# CLOCK Circadian locomoter output cycles protein kaput, Homo sapiens [O15516]

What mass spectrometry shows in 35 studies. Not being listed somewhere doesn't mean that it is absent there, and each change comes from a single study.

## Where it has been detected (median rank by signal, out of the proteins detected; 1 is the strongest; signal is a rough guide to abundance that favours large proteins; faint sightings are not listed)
• saliva; no. 490 of 1000 (1 study)
• MCF7 cells; no. 3600 of 7600 (3 studies, 2300 to 5600)
• NB1 cells; no. 3600 of 6700 (1 study)
• Hs 578T cells; no. 3500 of 5500 (1 study)
• Huh7 cells; no. 5000 of 11000 (1 study)
• 1321N1 cells; no. 5100 of 11000 (1 study)
• Flp-In T-REx 293 cells; no. 4700 of 8300 (1 study)
• MDA-MB-231 cells; no. 3900 of 5700 (1 study)
• HaCaT cells; no. 4200 of 6600 (1 study)
• fibroblasts (Homo sapiens with Human betaherpesvirus 5); no. 4400 of 6900 (1 study)
• cultured breast cell line; no. 4400 of 6900 (1 study)
• HaCaT cells (Homo sapiens with Human alphaherpesvirus 1); no. 4400 of 6600 (1 study)
• HCT116 cells; no. 5200 of 9000 (2 studies, 3900 to 6500)
• renal proximal tubular epithelial cells (Homo sapiens with BK polyomavirus); no. 4400 of 6400 (1 study)
• glioma stem cells; no. 4900 of 7000 (1 study)
• T-REx-293 cells; no. 5600 of 8900 (1 study)
• HT-1080 cells; no. 6100 of 8900 (1 study)
• IMR-90 cells; no. 6200 of 8800 (1 study)
• SK-MEL-28 cells; no. 7000 of 11000 (1 study)

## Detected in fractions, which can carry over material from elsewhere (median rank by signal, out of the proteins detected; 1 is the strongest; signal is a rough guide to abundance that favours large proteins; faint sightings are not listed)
• LS1034 cells, culture medium; no. 1600 of 5700 (1 study)

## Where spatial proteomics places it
• nucleus; NCI-H2009 cells, NCI-H727 cells
• nucleus/chromatin; U2OS cells

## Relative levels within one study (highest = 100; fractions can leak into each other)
• TALL-104 cells 100, MHH-CALL-3 cells 72, CCRF-SB cells 65, Kasumi-10 cells 64, down to KARPAS-45 cells 23

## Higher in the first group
• human HCT116 cells; indisulam (24 h) vs DMSO: 1.6x (n=6)
• human K029A melanoma cells; chronic BRAF-inhibitor resistant vs parental, both DMSO-treated: 1.7x (n=3)

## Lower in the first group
• cultured human cells; covalent PIN1 inhibitor CL41 vs DMSO: 1.3x (n=2)
• human HEK293 wild-type cells; hypoxia (1% O2, 1 week) vs normoxia (21% O2): 1.7x (n=3)
• human PaTu-8988T pancreatic cancer cells; 5 uM brequinar (24 h) vs DMSO: 1.7x (n=3)
• human PC3 cells; compound T (48 h) vs DMSO: 1.6x (n=3)
• human SH-SY5Y neuroblastoma cells; differentiation for 10 days vs undifferentiated, wild type: 1.8x (n=3)
• chromatin fraction of human U2OS cells; H2O2 (60 min) vs untreated: 1.6x (n=4)

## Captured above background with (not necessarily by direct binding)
• RIME pull-downs from human 42D enzalutamide-resistant prostate cancer cells; ARNTL pull-down vs IgG, enzalutamide-resistant 42D cells: quantified only in ARNTL 42D (n=4)
• biotinylated DNA pull-downs from nuclear extracts of human glioblastoma stem cells; IQGAP3 promoter region 2 DNA pull-down vs control pull-down: quantified only in promoter region 2 (n=2)
• RIME pull-downs from human LNCaP prostate cancer cells; ARNTL pull-down vs IgG, cells treated with enzalutamide for 48 h: quantified only in ARNTL enzalutamide (n=4)
• streptavidin pull-downs from human U2OS cells expressing myc-BirA* constructs; myc-BirA*-TLE1 proximity labelling vs myc-BirA* alone: quantified only in TLE1 bait (n=2)

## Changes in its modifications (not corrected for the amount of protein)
• S427 phosphorylation (O15516): human DLD-1 cells; 10% serum (10 min) vs untreated: 1.8x lower (n=4)
• S427 phosphorylation (O15516): human HaCaT cells; 10% serum (10 min) vs untreated: 2.6x lower (n=4)
• S427 phosphorylation (O15516): human RPE1 epithelial cells; DYRK1B-SFB overexpression (doxycycline, 36 h) vs DYRK1B control line: 2.6x higher (n=2)
• S427 phosphorylation (O15516): human RPE-1 retinal pigment epithelial cells; DYRK1A(WT)-SFB overexpression vs parental: 1.7x higher (n=4)
• S427 phosphorylation (O15516): human RPE-1 retinal pigment epithelial cells; kinase-dead DYRK1A(K188R)-SFB vs wild-type DYRK1A-SFB overexpression: 1.4x lower (n=4)
• Y331 phosphorylation (O15516): human SW620 colorectal carcinoma cells; regorafenib, selumetinib, vemurafenib and GDC-0994 combination vs vehicle: 1.9x higher (n=2)